# Proteins in human iPSC-derived pancreatic duct-like organoids at day 28 of differentiation (rows 1–302 of 4228)

Human induced pluripotent stem cells were taken through pancreatic progenitors and then differentiated on a micro-well chip into three-dimensional pancreatic duct-like organoids. The organoids were harvested at day 28 from several chips and differentiation batches, then lysed whole. Pancreatic ducts are lined by epithelial cells that secrete bicarbonate-rich fluid and carry digestive enzymes from the acini to the gut.

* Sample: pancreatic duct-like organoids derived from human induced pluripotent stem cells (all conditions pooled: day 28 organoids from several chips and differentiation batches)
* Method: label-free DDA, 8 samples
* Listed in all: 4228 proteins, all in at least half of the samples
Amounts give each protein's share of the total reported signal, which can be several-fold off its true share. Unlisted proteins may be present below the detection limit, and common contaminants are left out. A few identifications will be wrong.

KRT8 (Keratin, type II cytoskeletal 8): 1.9%; ANXA2 (Annexin A2): 1.5%; GAPDH (Glyceraldehyde-3-phosphate dehydrogenase): 1.3%; HSPD1 (60 kDa heat shock protein, mitochondrial): 1.2%; H4C1 (Histone H4): 1.2%; ANXA1 (Annexin A1): 1.1%; H2AC20 (Histone H2A type 2-C): 0.95%; KRT18 (Keratin, type I cytoskeletal 18): 0.95%; HSP90B1 (Endoplasmin): 0.82%; MYH9 (Myosin-9): 0.73%; HSPA5 (Endoplasmic reticulum chaperone BiP): 0.72%; ANXA5 (Annexin A5): 0.71%; EEF2 (Elongation factor 2): 0.67%; ACTN4 (Alpha-actinin-4): 0.62%.
SPTAN1 (Spectrin alpha chain, non-erythrocytic 1): 0.62%; PDIA3 (Protein disulfide-isomerase A3): 0.61%; ATP5F1B (ATP synthase F(1) complex subunit beta, mitochondrial): 0.59%; CSE1L (Exportin-2): 0.59%; ENO1 (Alpha-enolase): 0.57%; GSTP1 (Glutathione S-transferase P): 0.54%; P4HB (Protein disulfide-isomerase): 0.54%; LDHB (L-lactate dehydrogenase B chain): 0.53%; HSPA8 (Heat shock cognate 71 kDa protein): 0.53%; CALR (Calreticulin): 0.51%; FASN (Fatty acid synthase): 0.5%; ANXA4 (Annexin A4): 0.5%; YWHAZ (14-3-3 protein zeta/delta): 0.5%; CTSD (Cathepsin D): 0.5%.
KRT19 (Keratin, type I cytoskeletal 19): 0.48%; HNRNPK (Heterogeneous nuclear ribonucleoprotein K): 0.46%; PKM (Pyruvate kinase PKM): 0.42%; DYNC1H1 (Cytoplasmic dynein 1 heavy chain 1): 0.42%; VDAC1 (Non-selective voltage-gated ion channel VDAC1): 0.41%; CFL1 (Cofilin-1): 0.41%; LAP3 (Cytosol aminopeptidase): 0.41%; TUBB (Tubulin beta chain): 0.4%; ATP5F1A (ATP synthase F(1) complex subunit alpha, mitochondrial): 0.4%; HNRNPA2B1 (Heterogeneous nuclear ribonucleoproteins A2/B1): 0.4%; GSTA1 (Glutathione S-transferase A1): 0.4%; CLTC (Clathrin heavy chain 1): 0.39%; GANAB (Neutral alpha-glucosidase AB): 0.39%; VCP (Transitional endoplasmic reticulum ATPase): 0.38%.
HNRNPA1 (Heterogeneous nuclear ribonucleoprotein A1): 0.37%; VIM (Vimentin): 0.37%; FLNA (Filamin-A): 0.36%; YWHAE (14-3-3 protein epsilon): 0.36%; HNRNPM (Heterogeneous nuclear ribonucleoprotein M): 0.35%; FLNB (Filamin-B): 0.35%; PPIA (Peptidyl-prolyl cis-trans isomerase A): 0.34%; CKB (Creatine kinase B-type): 0.33%; DSP (Desmoplakin): 0.32%; PRKDC (DNA-dependent protein kinase catalytic subunit): 0.32%; HSP90AB1 (Heat shock protein HSP 90-beta): 0.32%; SPTBN1 (Spectrin beta chain, non-erythrocytic 1): 0.31%; S100A11 (Protein S100-A11): 0.31%; AHNAK (Neuroblast differentiation-associated protein AHNAK): 0.29%.
PGK1 (Phosphoglycerate kinase 1): 0.29%; AGRN (Agrin): 0.28%; TPI1 (Triosephosphate isomerase): 0.28%; MDH2 (Malate dehydrogenase, mitochondrial): 0.26%; ANPEP (Aminopeptidase N): 0.26%; HSP90AA1 (Heat shock protein HSP 90-alpha): 0.26%; ANXA3 (Annexin A3): 0.25%; MYH10 (Myosin-10): 0.25%; PRDX1 (Peroxiredoxin-1): 0.25%; XRCC6 (X-ray repair cross-complementing protein 6): 0.25%; PLEC (Plectin): 0.25%; HEXB (Beta-hexosaminidase subunit beta): 0.24%; XRCC5 (X-ray repair cross-complementing protein 5): 0.24%; PDIA6 (Protein disulfide-isomerase A6): 0.24%.
VDAC2 (Non-selective voltage-gated ion channel VDAC2): 0.24%; SCARB2 (Lysosome membrane protein 2): 0.23%; PRDX2 (Peroxiredoxin-2): 0.23%; UBA1 (Ubiquitin-like modifier-activating enzyme 1): 0.23%; NPM1 (Nucleophosmin): 0.22%; CLIC1 (Chloride intracellular channel protein 1): 0.22%; ACLY (ATP-citrate synthase): 0.22%; PDIA4 (Protein disulfide-isomerase A4): 0.22%; PGD (6-phosphogluconate dehydrogenase, decarboxylating): 0.22%; EEF1A1 (Elongation factor 1-alpha 1): 0.22%; PHB1 (Prohibitin 1): 0.22%; MYH14 (Myosin-14): 0.21%; PHGDH (D-3-phosphoglycerate dehydrogenase): 0.2%; ALDH1A1 (Aldehyde dehydrogenase 1A1): 0.2%.
TKT (Transketolase): 0.2%; PAFAH1B3 (Platelet-activating factor acetylhydrolase IB subunit alpha1): 0.2%; PRDX6 (Peroxiredoxin-6): 0.19%; FABP1 (Fatty acid-binding protein, liver): 0.19%; IDH1 (Isocitrate dehydrogenase [NADP] cytoplasmic): 0.19%; HNRNPC (Heterogeneous nuclear ribonucleoproteins C1/C2): 0.18%; HYOU1 (Hypoxia up-regulated protein 1): 0.18%; CKAP4 (Cytoskeleton-associated protein 4): 0.18%; RPLP0 (Large ribosomal subunit protein uL10): 0.17%; RPN2 (Dolichyl-diphosphooligosaccharide--protein glycosyltransferase subunit 2): 0.17%; HNRNPU (Heterogeneous nuclear ribonucleoprotein U): 0.17%; LMNA (Prelamin-A/C): 0.17%; PPIB (Peptidyl-prolyl cis-trans isomerase B): 0.17%; PFN1 (Profilin-1): 0.17%.
IQGAP1 (Ras GTPase-activating-like protein IQGAP1): 0.17%; CAND1 (Cullin-associated NEDD8-dissociated protein 1): 0.17%; PEBP1 (Phosphatidylethanolamine-binding protein 1): 0.17%; CCT2 (T-complex protein 1 subunit beta): 0.16%; UGDH (UDP-glucose 6-dehydrogenase): 0.16%; NCL (Nucleolin): 0.16%; ALDOA (Fructose-bisphosphate aldolase A): 0.16%; VCL (Vinculin): 0.16%; HADHA (Trifunctional enzyme subunit alpha, mitochondrial): 0.16%; YWHAQ (14-3-3 protein theta): 0.15%; SLC25A24 (Mitochondrial adenyl nucleotide antiporter SLC25A24): 0.15%; HSPA9 (Stress-70 protein, mitochondrial): 0.15%; VIL1 (Villin-1): 0.15%; RPN1 (Dolichyl-diphosphooligosaccharide--protein glycosyltransferase subunit 1): 0.15%.
JUP (Junction plakoglobin): 0.15%; PRDX3 (Thioredoxin-dependent peroxide reductase, mitochondrial): 0.15%; CCT6A (T-complex protein 1 subunit zeta): 0.15%; ACAA2 (3-ketoacyl-CoA thiolase, mitochondrial): 0.15%; CCT4 (T-complex protein 1 subunit delta): 0.15%; CCT8 (T-complex protein 1 subunit theta): 0.15%; PGAM1 (Phosphoglycerate mutase 1): 0.14%; SERPINH1 (Serpin H1): 0.14%; DHX9 (ATP-dependent RNA helicase A): 0.14%; GLO1 (Lactoylglutathione lyase): 0.14%; GGH (Gamma-glutamyl hydrolase): 0.14%; KPNB1 (Importin subunit beta-1): 0.14%; GDI2 (Rab GDP dissociation inhibitor beta): 0.14%; UGGT1 (UDP-glucose:glycoprotein glucosyltransferase 1): 0.14%.
H1-5 (Histone H1.5): 0.14%; HNRNPA3 (Heterogeneous nuclear ribonucleoprotein A3): 0.14%; LRPPRC (Leucine-rich PPR motif-containing protein, mitochondrial): 0.14%; RPSA (Small ribosomal subunit protein uS2): 0.14%; PTBP1 (Polypyrimidine tract-binding protein 1): 0.14%; PHB2 (Prohibitin-2): 0.13%; TAGLN2 (Transgelin-2): 0.13%; DPYSL2 (Dihydropyrimidinase-related protein 2): 0.13%; HSPA1B (Heat shock 70 kDa protein 1B): 0.13%; IDH2 (Isocitrate dehydrogenase [NADP], mitochondrial): 0.13%; LMNB1 (Lamin-B1): 0.13%; SET (Protein SET): 0.12%; RACK1 (Small ribosomal subunit protein RACK1): 0.12%; RAN (GTP-binding nuclear protein Ran): 0.12%.
MDH1 (Malate dehydrogenase, cytoplasmic): 0.12%; ATP1A1 (Sodium/potassium-transporting ATPase subunit alpha-1): 0.12%; CCT3 (T-complex protein 1 subunit gamma): 0.12%; TCP1 (T-complex protein 1 subunit alpha): 0.12%; CCT7 (T-complex protein 1 subunit eta): 0.12%; NT5DC1 (5'-nucleotidase domain-containing protein 1): 0.12%; HSPE1 (10 kDa heat shock protein, mitochondrial): 0.12%; HNRNPD (Heterogeneous nuclear ribonucleoprotein D0): 0.12%; SLC25A3 (Solute carrier family 25 member 3): 0.12%; ALDOB (Fructose-bisphosphate aldolase B): 0.12%; CCT5 (T-complex protein 1 subunit epsilon): 0.12%; RPS7 (Small ribosomal subunit protein eS7): 0.12%; PSAP (Prosaposin): 0.12%; IGF2R (Cation-independent mannose-6-phosphate receptor): 0.12%.
H2AC21 (Histone H2A type 2-B): 0.12%; H2BC18 (Histone H2B type 2-F): 0.12%; GSN (Gelsolin): 0.11%; PPL (Periplakin): 0.11%; TRIM28 (Transcription intermediary factor 1-beta): 0.11%; CAP1 (Adenylyl cyclase-associated protein 1): 0.11%; ERP29 (Endoplasmic reticulum resident protein 29): 0.11%; EEF1G (Elongation factor 1-gamma): 0.11%; CANX (Calnexin): 0.11%; YWHAB (14-3-3 protein beta/alpha): 0.11%; LDHA (L-lactate dehydrogenase A chain): 0.11%; EZR (Ezrin): 0.11%; ACO2 (Aconitate hydratase, mitochondrial): 0.11%; STIP1 (Stress-induced-phosphoprotein 1): 0.11%.
CTNNA1 (Catenin alpha-1): 0.11%; NPEPPS (Puromycin-sensitive aminopeptidase): 0.11%; GSTO1 (Glutathione S-transferase omega-1): 0.11%; PDCD6IP (Programmed cell death 6-interacting protein): 0.11%; PCBP1 (Poly(rC)-binding protein 1): 0.11%; DDOST (Dolichyl-diphosphooligosaccharide--protein glycosyltransferase 48 kDa subunit): 0.1%; GPD1 (Glycerol-3-phosphate dehydrogenase [NAD(+)], cytoplasmic): 0.1%; TUFM (Elongation factor Tu, mitochondrial): 0.1%; NPC2 (NPC intracellular cholesterol transporter 2): 0.1%; LAMP1 (Lysosome-associated membrane glycoprotein 1): 0.1%; ILF2 (Interleukin enhancer-binding factor 2): 0.1%; SHMT2 (Serine hydroxymethyltransferase, mitochondrial): 0.1%; RPS2 (Small ribosomal subunit protein uS5): 0.1%; WDR1 (WD repeat-containing protein 1): 0.1%.
SND1 (Staphylococcal nuclease domain-containing protein 1): 0.097%; HNRNPL (Heterogeneous nuclear ribonucleoprotein L): 0.097%; ITGB1 (Integrin beta-1): 0.096%; PRKCSH (Glucosidase 2 subunit beta): 0.096%; GOT2 (Aspartate aminotransferase, mitochondrial): 0.096%; RPLP2 (Large ribosomal subunit protein P2): 0.096%; FSCN1 (Fascin): 0.096%; UQCRC1 (Cytochrome b-c1 complex subunit 1, mitochondrial): 0.095%; AHCY (Adenosylhomocysteinase): 0.095%; EIF3A (Eukaryotic translation initiation factor 3 subunit A): 0.095%; ALDH7A1 (Alpha-aminoadipic semialdehyde dehydrogenase): 0.095%; RPS3 (Small ribosomal subunit protein uS3): 0.094%; SQOR (Sulfide:quinone oxidoreductase, mitochondrial): 0.094%; ANXA6 (Annexin A6): 0.093%.
TMED10 (Transmembrane emp24 domain-containing protein 10): 0.093%; PLD3 (5'-3' exonuclease PLD3): 0.092%; EIF4A1 (Eukaryotic initiation factor 4A-I): 0.091%; RPS5 (Small ribosomal subunit protein uS7): 0.091%; TALDO1 (Transaldolase): 0.091%; ILF3 (Interleukin enhancer-binding factor 3): 0.09%; PPP2R1A (Serine/threonine-protein phosphatase 2A 65 kDa regulatory subunit A alpha isoform): 0.09%; MARCKS (Myristoylated alanine-rich C-kinase substrate): 0.09%; CS (Citrate synthase, mitochondrial): 0.09%; ASAH1 (Acid ceramidase): 0.09%; PRSS1 (Serine protease 1): 0.089%; IPO5 (Importin-5): 0.089%; PSME2 (Proteasome activator complex subunit 2): 0.089%; NONO (Non-POU domain-containing octamer-binding protein): 0.088%.
TLN1 (Talin-1): 0.088%; CNDP2 (Cytosolic non-specific dipeptidase): 0.087%; SLC3A2 (Amino acid transporter heavy chain SLC3A2): 0.087%; COPA (Coatomer subunit alpha): 0.087%; LAMP2 (Lysosome-associated membrane glycoprotein 2): 0.086%; HSPA4 (Heat shock 70 kDa protein 4): 0.086%; TUBA4A (Tubulin alpha-4A chain): 0.086%; SFPQ (Splicing factor, proline- and glutamine-rich): 0.086%; CPPED1 (Serine/threonine-protein phosphatase CPPED1): 0.085%; ACTN1 (Alpha-actinin-1): 0.085%; SFN (14-3-3 protein sigma): 0.085%; TAGLN (Transgelin): 0.085%; ACAD9 (Complex I assembly factor ACAD9, mitochondrial): 0.084%; PCYOX1 (Prenylcysteine oxidase 1): 0.084%.
VDAC3 (Non-selective voltage-gated ion channel VDAC3): 0.084%; PRPF8 (Pre-mRNA-processing-splicing factor 8): 0.083%; APMAP (Adipocyte plasma membrane-associated protein): 0.082%; ARPC2 (Actin-related protein 2/3 complex subunit 2): 0.082%; ATIC (Bifunctional purine biosynthesis protein ATIC): 0.082%; OCIAD1 (OCIA domain-containing protein 1): 0.082%; DDT (D-dopachrome decarboxylase): 0.081%; ACAT2 (Acetyl-CoA acetyltransferase, cytosolic): 0.08%; ANXA13 (Annexin A13): 0.08%; CAPN1 (Calpain-1 catalytic subunit): 0.08%; GPI (Glucose-6-phosphate isomerase): 0.08%; IGF2BP1 (Insulin-like growth factor 2 mRNA-binding protein 1): 0.079%; RPS3A (Small ribosomal subunit protein eS1): 0.079%; SELENBP1 (Methanethiol oxidase): 0.079%.
MATR3 (Matrin-3): 0.078%; YWHAG (14-3-3 protein gamma): 0.078%; IMMT (MICOS complex subunit MIC60): 0.077%; DDX17 (Probable ATP-dependent RNA helicase DDX17): 0.077%; SNRNP200 (U5 small nuclear ribonucleoprotein 200 kDa helicase): 0.076%; EIF5A (Eukaryotic translation initiation factor 5A-1): 0.076%; RTN4 (Reticulon-4): 0.076%; DDX39B (Spliceosome RNA helicase DDX39B): 0.075%; FH (Fumarate hydratase, mitochondrial): 0.075%; EPCAM (Epithelial cell adhesion molecule): 0.075%; GLG1 (Golgi apparatus protein 1): 0.075%; TMED9 (Transmembrane emp24 domain-containing protein 9): 0.075%; CAT (Catalase): 0.075%; PSMA1 (Proteasome subunit alpha type-1): 0.075%.
HSD17B10 (3-hydroxyacyl-CoA dehydrogenase type-2): 0.074%; SGSH (N-sulphoglucosamine sulphohydrolase): 0.074%; UBE2N (Ubiquitin-conjugating enzyme E2 N): 0.074%; PRCP (Lysosomal Pro-X carboxypeptidase): 0.073%; HSPB1 (Heat shock protein beta-1): 0.073%; COPB1 (Coatomer subunit beta): 0.072%; DDB1 (DNA damage-binding protein 1): 0.071%; UQCRC2 (Cytochrome b-c1 complex subunit 2, mitochondrial): 0.071%; LGALS3 (Galectin-3): 0.071%; PARK7 (Parkinson disease protein 7): 0.07%; H2AZ2 (Histone H2A.V): 0.07%; CAPZB (F-actin-capping protein subunit beta): 0.07%; XPO1 (Exportin-1): 0.07%; SSB (Lupus La protein): 0.07%.
PSMD2 (26S proteasome non-ATPase regulatory subunit 2): 0.069%; VPS35 (Vacuolar protein sorting-associated protein 35): 0.069%; EFTUD2 (116 kDa U5 small nuclear ribonucleoprotein component): 0.069%; LMAN2 (Vesicular integral-membrane protein VIP36): 0.069%; BCAP31 (B-cell receptor-associated protein 31): 0.069%; AARS1 (Alanine--tRNA ligase, cytoplasmic): 0.069%; SLC25A13 (Electrogenic aspartate/glutamate antiporter SLC25A13, mitochondrial): 0.069%; NASP (Nuclear autoantigenic sperm protein): 0.069%; RPS13 (Small ribosomal subunit protein uS15): 0.069%; SF3B1 (Splicing factor 3B subunit 1): 0.068%; ADH5 (Alcohol dehydrogenase class-3): 0.068%; VAT1 (Synaptic vesicle membrane protein VAT-1 homolog): 0.068%; RPS19 (Small ribosomal subunit protein eS19): 0.068%; HSD17B4 (Peroxisomal multifunctional enzyme type 2): 0.068%.
HNRNPR (Heterogeneous nuclear ribonucleoprotein R): 0.068%; EEF1D (Elongation factor 1-delta): 0.068%; GNS (N-acetylglucosamine-6-sulfatase): 0.067%; ATP2A2 (Sarcoplasmic/endoplasmic reticulum calcium ATPase 2): 0.067%; ACADVL (Very long-chain specific acyl-CoA dehydrogenase, mitochondrial): 0.067%; LGALS4 (Galectin-4): 0.067%; PRDX5 (Peroxiredoxin-5, mitochondrial): 0.066%; CAPNS1 (Calpain small subunit 1): 0.066%; DDX1 (ATP-dependent RNA helicase DDX1): 0.066%; GLB1 (Beta-galactosidase): 0.066%; SF3B3 (Splicing factor 3B subunit 3): 0.065%; FKBP10 (Peptidyl-prolyl cis-trans isomerase FKBP10): 0.065%; CTSB (Cathepsin B): 0.065%; COPG1 (Coatomer subunit gamma-1): 0.065%.
ITGAV (Integrin alpha-V): 0.065%; GSS (Glutathione synthetase): 0.065%; PSMD11 (26S proteasome non-ATPase regulatory subunit 11): 0.065%; S100A6 (Protein S100-A6): 0.065%; HADH (Hydroxyacyl-coenzyme A dehydrogenase, mitochondrial): 0.064%; ESD (S-formylglutathione hydrolase): 0.064%; PCNA (Proliferating cell nuclear antigen): 0.064%; KTN1 (Kinectin): 0.063%.

Keratins 8, 18 and 19, the typical cytokeratins of simple and ductal epithelia, rank high, together with annexins A1, A2, A4 and A5. Stem-cell-derived organoids are rarely pure, so some of the proteins may come from non-ductal cells that arise during differentiation.